**Filamin-C (FLNC), Homo sapiens (entries 1 to 275 of 1100)**

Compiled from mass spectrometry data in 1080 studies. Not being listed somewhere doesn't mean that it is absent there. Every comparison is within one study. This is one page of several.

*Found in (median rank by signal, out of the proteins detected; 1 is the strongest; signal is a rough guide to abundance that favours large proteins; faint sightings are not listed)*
iPSC-derived myoblasts	#4 of 5700 (1 study)
A1847 cells	#4 of 4400 (1 study)
AC16 cells (Homo sapiens with Severe acute respiratory syndrome coronavirus 2)	#5 of 4400 (1 study)
MRC-5 cells (Homo sapiens with Simian adenovirus Y25 with Severe acute respiratory syndrome coronavirus 2)	#6 of 5900 (1 study)
SNU-423 cells	#7 of 6600 (1 study)
HFFF2 cells (Homo sapiens with Human betaherpesvirus 5)	#8 of 6800 (1 study)
fibroblasts (Homo sapiens with Murine respirovirus)	#10 of 7300 (1 study)
HFFF2 cells	#11 of 6700 (1 study)
HFFF-TERT fibroblasts (Homo sapiens with Vaccinia virus)	#11 of 5800 (1 study)
osteosarcoma cells	#13 of 7100 (1 study)
myoblasts (Homo sapiens with Zika virus)	#9 of 3300 (1 study)
mesangial cells	#13 of 6800 (1 study)
stem cell-derived cardiomyocyte aggregates	#10 of 4000 (1 study)
HFFF-TERT fibroblasts	#13 of 5700 (1 study)
valve interstitial cells	#16 of 7600 (1 study)
iPSC-derived astrocytes (Homo sapiens with JC polyomavirus)	#16 of 7600 (1 study)
HK-2 cells (Homo sapiens with Severe acute respiratory syndrome coronavirus 2)	#13 of 4300 (1 study)
foreskin fibroblasts	#14 of 5100 (2 studies, 11 to 18)
SK-N-SH cells (Homo sapiens with Severe acute respiratory syndrome coronavirus 2)	#14 of 4600 (1 study)
hepatic stellate cells	#17 of 6400 (1 study)
pericytes	#18 of 6500 (1 study)
MRC-5 cells	#15 of 3600 (2 studies, 6 to 24)
hepatocyte-like cells	#15 of 3300 (1 study)
LM2 cells	#23 of 7400 (1 study)
heart left ventricle	#15 of 3100 (5 studies, 10 to 75)
internal thoracic artery endothelial cells	#15 of 3000 (1 study)
RD cells (Homo sapiens with Enterovirus A71)	#14 of 2600 (1 study)
1BR3-hTERT cells	#24 of 7400 (1 study)
astrocytes (Homo sapiens with Severe acute respiratory syndrome coronavirus 2)	#22 of 5600 (1 study)
osteoblasts	#25 of 7100 (1 study)
myoblasts	#16 of 2700 (2 studies, 11 to 20)
fibroblasts	#21 of 4700 (5 studies, 11 to 180)
Hs68 cells	#11 of 1200 (1 study)
meibomian gland carcinoma cells	#20 of 3800 (1 study)
astrocytes (Homo sapiens with Human immunodeficiency virus 1 with Severe acute respiratory syndrome coronavirus 2)	#26 of 5600 (1 study)
pericytes (Homo sapiens with Human immunodeficiency virus 1 with Severe acute respiratory syndrome coronavirus 2)	#29 of 6500 (1 study)
iPSC-derived cardioids	#25 of 4600 (1 study)
iPSC-derived cardiac cells	#31 of 6800 (1 study)
trophectoderm stem cells	#21 of 3000 (1 study)
pericytes (Homo sapiens with Severe acute respiratory syndrome coronavirus 2)	#31 of 6500 (1 study)
left atrial appendage	#19 of 2200 (1 study)
bone marrow stromal stem cells	#25 of 3700 (1 study)
tumor	#33 of 6200 (1 study)
Hs 578T cells	#34 of 5600 (2 studies, 16 to 53)
cardiac microtissue	#27 of 3300 (1 study)
tumor pericytes	#37 of 5600 (1 study)
interventricular septum	#37 of 5400 (1 study)
HPNE cells	#36 of 4900 (1 study)
podocytes	#27 of 2700 (2 studies, 26 to 28)
colon submucosa/wall	#29 of 3000 (1 study)
retinal pigment epithelium	#45 of 7100 (1 study)
SK-N-SH cells (Homo sapiens with West Nile virus)	#31 of 3200 (1 study)
embryoid bodies	#49 of 7200 (1 study)
appendix	#26 of 2000 (1 study)
SK-N-SH cells (Homo sapiens with Japanese encephalitis virus)	#33 of 3200 (1 study)
MEL202 R625G-DEG cells	#52 of 7900 (1 study)
coronary artery smooth muscle cells	#36 of 3600 (2 studies, 32 to 40)
astrocytes	#39 of 4000 (3 studies, 14 to 130)
myospheres	#31 of 2500 (1 study)
HCA2 fibroblasts	#28 of 2000 (1 study)
left ventricle	#45 of 5000 (5 studies, 11 to 130)
cardiac organoids	#40 of 3900 (1 study)
C-28/I2 cells	#40 of 3800 (1 study)
brown adipocytes	#36 of 3100 (1 study)
2102Ep cells	#37 of 3200 (1 study)
A-498 cells	#48 of 5300 (2 studies, 26 to 70)
bone marrow mesenchymal stem cells	#42 of 4000 (3 studies, 41 to 380)
pluripotent stem cell-derived neurons	#43 of 4100 (1 study)
kidney tubular epithelial cells	#66 of 9200 (1 study)
left atrium	#51 of 5300 (1 study)
type 1 skeletal muscle fibers	#31 of 1900 (1 study)
dermal lymphatic endothelial cells	#50 of 4600 (1 study)
LX-2 cells	#64 of 7300 (2 studies, 60 to 67)
HFF-1 cells (Homo sapiens with Monkeypox virus)	#41 of 3000 (1 study)
SK-N-SH cells	#43 of 3300 (1 study)
myocardium	#41 of 2800 (1 study)
right atrium	#56 of 5200 (2 studies, 28 to 85)
cancer-associated fibroblasts	#65 of 6700 (2 studies, 4 to 130)
skeletal muscle fibers	#37 of 2200 (7 studies, 10 to 69)
type 2 skeletal muscle fibers	#35 of 1900 (1 study)
pleura	#60 of 5500 (1 study)
H226 cells	#46 of 3100 (1 study)
skeletal muscle myotubes	#48 of 3400 (2 studies, 7 to 89)
giant cell tumor of bone cells	#69 of 7000 (1 study)
Hep3B2.1-7 cells	#67 of 6600 (1 study)
renal proximal tubular epithelial cells (Homo sapiens with BK polyomavirus)	#72 of 7500 (1 study)
liver sinusoidal endothelial cells	#69 of 6800 (1 study)
MDA-MB-231-LM2 cells	#63 of 5600 (1 study)
umbilical artery	#19 of 500 (1 study)
myotubes	#43 of 2500 (3 studies, 16 to 44)
renal proximal tubular epithelial cells	#76 of 7500 (1 study)
SGBS preadipocytes	#45 of 2600 (1 study)
OVCAR-8 cells	#69 of 6000 (1 study)
U2OS cells	#73 of 6600 (13 studies, middle half 37 to 100)
breast cell lines	#44 of 2300 (1 study)
DKFZ-BT66 cells	#69 of 5700 (1 study)
muscle-tendon tissue	#50 of 3000 (1 study)
GAMG cells	#76 of 7000 (2 studies, 46 to 110)
pancreatic stellate cells	#47 of 2600 (2 studies, 29 to 65)
skin fibroblasts	#67 of 5100 (4 studies, 34 to 300)
soleus muscle	#64 of 4700 (2 studies, 60 to 69)
SCC13 cells	#63 of 4400 (1 study)
HFF-1 cells	#62 of 4000 (3 studies, 43 to 270)
mesenchymal stem cells	#68 of 4800 (4 studies, 13 to 270)
ERα-CALUX cells	#68 of 4700 (1 study)
skeletal muscle	#48 of 2100 (17 studies, middle half 25 to 57)
HFF cells infected with parasites (Toxoplasma gondii with Homo sapiens)	#67 of 4000 (1 study)
HCCLM3 cells	#81 of 5800 (1 study)
iPSC-derived retinal pigment epithelium	#96 of 7600 (1 study)
brain microvascular endothelial cells	#78 of 4900 (5 studies, 66 to 220)
iPSC-derived astrocytes	#93 of 6800 (4 studies, 48 to 460)
testicular peritubular cells	#58 of 2600 (2 studies, 57 to 58)
hTERT RPE-1 cells	#90 of 6100 (2 studies, 44 to 140)
carotid atherosclerotic plaque	#64 of 3000 (2 studies, 64 to 65)
iPSC-derived podocytes	#70 of 3400 (1 study)
urinary bladder	#82 of 4600 (1 study)
iPSC-derived cardiomyocytes	#82 of 4600 (8 studies, middle half 34 to 300)
RD cells	#120 of 7700 (2 studies, 83 to 160)
ARPE-19 cells	#110 of 6600 (2 studies, 14 to 210)
bone marrow mesenchymal stromal cells	#96 of 4800 (2 studies, 32 to 160)
UMRC-2 cells	#69 of 2400 (1 study)
H1792 cells	#79 of 2900 (1 study)
SW1990 cells	#120 of 7000 (1 study)
HLE-B3 cells	#100 of 4600 (1 study)
nasal mucosa	#95 of 4000 (1 study)
lentoid bodies	#140 of 8700 (1 study)
PC-3 cells	#120 of 6400 (9 studies, middle half 62 to 220)
NCH82 cells	#78 of 2600 (1 study)
infrarenal aorta	#75 of 2300 (1 study)
seminal vesicle	#67 of 1800 (1 study)
ES-2 cells	#110 of 4800 (1 study)
RH36 cells	#100 of 4300 (1 study)
endothelial cells	#83 of 2700 (2 studies, 23 to 140)
hTERT-BJ-5ta fibroblasts	#79 of 2300 (1 study)
cholangiocytes	#140 of 7500 (1 study)
uterosacral ligament	#49 of 870 (1 study)
OECM-1 cells	#140 of 6700 (1 study)
ECRF24 cells	#97 of 3300 (1 study)
UPMD2 cells	#96 of 3200 (1 study)
dermal fibroblasts	#130 of 5700 (7 studies, 52 to 240)
IMR-90 cells	#150 of 7500 (1 study)
U-87 MG cells	#130 of 5200 (4 studies, 5 to 410)
HFE145 cells	#90 of 2400 (1 study)
adipose-derived stem cells	#100 of 3100 (1 study)
NALM-6 cells	#170 of 8100 (1 study)
MDA-MB-231 cells	#120 of 4100 (35 studies, middle half 74 to 330)
Caco-2 cells (Homo sapiens with Severe acute respiratory syndrome coronavirus 2)	#130 of 4900 (3 studies, 99 to 290)
KGN cells	#120 of 4100 (3 studies, 100 to 480)
oral squamous cell carcinoma tissue	#79 of 1700 (1 study)
EA.hy926 cells	#170 of 7900 (2 studies, 84 to 260)
BT-549 cells	#150 of 6100 (2 studies, 73 to 230)
AC16 cells	#160 of 6500 (2 studies, 150 to 160)
ChiPS4 cells	#120 of 3900 (1 study)
lung microvascular endothelial cells	#130 of 4600 (1 study)
fibroblastic foci	#89 of 2000 (2 studies, 74 to 100)
heart	#98 of 2400 (6 studies, 11 to 160)
iPSC-derived midbrain progenitor cells	#160 of 6700 (1 study)
iPSC-derived neural cells	#190 of 8300 (1 study)
KBM-7 cells	#180 of 7500 (1 study)
low-grade serous ovarian carcinoma cell lines	#150 of 5500 (1 study)
iPSC-derived endothelial cells	#170 of 6700 (1 study)
luminal progenitor cells	#160 of 5800 (1 study)
3D bone model	#120 of 3300 (1 study)
cardiac fibroblasts	#120 of 3200 (2 studies, 66 to 180)
UPMM2 cells	#120 of 3000 (1 study)
coronary artery	#65 of 880 (1 study)
endometrial stromal cells	#78 of 1300 (1 study)
T47D cells	#150 of 4800 (3 studies, 89 to 2700)
prostate	#110 of 2500 (4 studies, 25 to 3200)
PANC-1 and stellate cell co-culture	#100 of 2200 (1 study)
NCI-H1650 cells	#130 of 3300 (1 study)
mammary epithelial and breast cancer cell lines	#150 of 4300 (1 study)
HUVEC	#180 of 6000 (7 studies, 55 to 680)
HSMM-C3 cells	#150 of 4100 (1 study)
PNT1A cells	#180 of 5300 (1 study)
naive pluripotent stem cells	#160 of 4300 (1 study)
cytotrophoblast progenitor cells	#130 of 2900 (1 study)
HMC3 cells	#230 of 8100 (2 studies, 160 to 300)
SNU-475 cells	#81 of 1000 (1 study)
testis	#200 of 5700 (1 study)
aortic smooth muscle cells	#190 of 5300 (1 study)
placenta barrier model	#220 of 7000 (1 study)
LNCaP-abl cells	#110 of 1900 (1 study)
low-grade serous ovarian cancer cells	#150 of 3400 (1 study)
KURAMOCHI cells	#190 of 5100 (1 study)
trophoblast stem cells	#200 of 5200 (2 studies, 11 to 380)
hCMEC/D3 cells	#200 of 5500 (2 studies, 150 to 260)
left ventricle myocardium	#140 of 2700 (3 studies, 96 to 310)
ACHN cells	#160 of 3400 (1 study)
thoracic aorta	#230 of 6800 (1 study)
CHP-212 cells	#120 of 1900 (1 study)
PC-3 and PC-3M cells	#150 of 2600 (1 study)
RPE1 cells	#150 of 2900 (3 studies, 69 to 170)
DAOY cells	#230 of 5900 (2 studies, 220 to 230)
synovial membrane	#250 of 7000 (1 study)
thyroid	#140 of 1900 (1 study)
H1299 cells	#260 of 7300 (3 studies, 110 to 360)
vertebra	#240 of 5700 (1 study)
BLM cells	#280 of 7700 (1 study)
iris	#170 of 2800 (1 study)
NT2-D1 cells	#220 of 4800 (1 study)
anus	#160 of 2600 (1 study)
UPMM3 cells	#180 of 3200 (1 study)
femoral artery	#200 of 3600 (1 study)
iPSC-derived neuronal cells	#290 of 7600 (1 study)
glioblastoma	#170 of 2700 (6 studies, 74 to 480)
T24 cells	#270 of 6400 (2 studies, 210 to 330)
liver endothelial cells	#310 of 8400 (1 study)
choroid plexus organoids	#270 of 6300 (1 study)
SK-MEL-147 cells	#310 of 8000 (1 study)
92-1 cells	#190 of 2900 (1 study)
urothelial cells	#310 of 7500 (1 study)
lymph	#57 of 250 (1 study)
skull bone marrow	#240 of 4300 (1 study)
aortic endothelial cells	#280 of 6100 (2 studies, 71 to 500)
KYSE-270 cells	#330 of 8300 (1 study)
H460 cells	#300 of 6500 (1 study)
Huh7 cells (Homo sapiens with Severe acute respiratory syndrome coronavirus 2)	#290 of 5900 (2 studies, 3 to 580)
urothelial cells (Homo sapiens with BK polyomavirus)	#330 of 7500 (1 study)
SF188 cells	#200 of 2800 (1 study)
glioblastoma tumor	#220 of 3100 (1 study)
olfactory neuroepithelial cells	#210 of 2900 (1 study)
MO3.13 cells	#170 of 1800 (4 studies, 44 to 460)
endothelial colony forming cells	#360 of 8300 (1 study)
kidney endothelial cells	#360 of 8500 (1 study)
bone marrow mesenchymal progenitor cells	#230 of 3500 (1 study)
blood outgrowth endothelial cells	#360 of 8300 (1 study)
coronary artery endothelial cells	#260 of 3900 (4 studies, 12 to 500)
right atrial appendage	#260 of 3900 (1 study)
NT2 cells	#330 of 6100 (2 studies, 260 to 400)
brain endothelial cells	#390 of 8500 (1 study)
lung endothelial cells	#390 of 8500 (1 study)
HEK293T cells (Homo sapiens with Human immunodeficiency virus 1)	#130 of 890 (1 study)
cardiac endothelial cells	#390 of 8400 (1 study)
Caco-2 cells	#290 of 4500 (5 studies, 71 to 1500)
synovial fibroblasts	#200 of 2200 (3 studies, 19 to 230)
SK-HEP-1 cells	#270 of 3600 (1 study)
midbrain organoids	#300 of 4400 (2 studies, 96 to 500)
spinal cord	#130 of 820 (1 study)
colorectal tumor	#290 of 4000 (5 studies, 200 to 1100)
NCI-H292 cells	#350 of 6000 (1 study)
Mast97 cells	#420 of 8700 (1 study)
trigeminal ganglion	#220 of 2300 (1 study)
meningioma	#190 of 1600 (2 studies, 170 to 200)
pancreatic stroma	#340 of 5300 (1 study)
cancer cell lines	#400 of 7300 (1 study)
menstrual blood-derived mesenchymal stem cells	#170 of 1300 (1 study)
hepatic progenitor cells	#280 of 3400 (1 study)
colon mucosa	#290 of 3700 (4 studies, 64 to 460)
DKFZ-BT40 cells	#370 of 5600 (1 study)
Huh7 cells (Homo sapiens with MERS coronavirus)	#410 of 6900 (1 study)
pancreatic neuroendocrine neoplasm	#420 of 7000 (1 study)
right ventricle myocardium	#260 of 2600 (1 study)
tumor interstitial fluid	#240 of 2200 (1 study)
head and neck squamous cell carcinoma tumor	#500 of 9200 (1 study)
pancreatic tumor stroma	#230 of 1900 (1 study)
786-O cells	#210 of 1600 (1 study)
meninges	#280 of 2800 (2 studies, 160 to 400)
acute myeloid leukemia cells	#350 of 4300 (1 study)
blood neutrophils	#350 of 4100 (3 studies, 180 to 1800)
mitral valve	#240 of 1900 (2 studies, 130 to 340)
1321N1 cells	#570 of 11000 (1 study)
mural thrombus	#230 of 1700 (1 study)
PSN1 cells	#520 of 8900 (1 study)
HPDE cells	#280 of 2500 (1 study)
cortical organoids	#390 of 4900 (4 studies, 68 to 2800)
medulloblastoma	#500 of 7700 (2 studies, 170 to 820)
umbilical vein endothelial cells	#360 of 4100 (6 studies, 94 to 580)
Ewing sarcoma xenograft tumors (Homo sapiens with Mus musculus)	#430 of 5600 (1 study)
colon	#380 of 4300 (8 studies, middle half 82 to 670)
intrahepatic cholangiocarcinoma cell lines	#300 of 2700 (1 study)
Huh7 cells (Homo sapiens with Zika virus)	#250 of 1800 (1 study)
pancreatic islets	#390 of 4100 (2 studies, 340 to 430)
293T cells (Homo sapiens with Severe acute respiratory syndrome coronavirus 2)	#530 of 7600 (1 study)
pelvis	#450 of 5400 (1 study)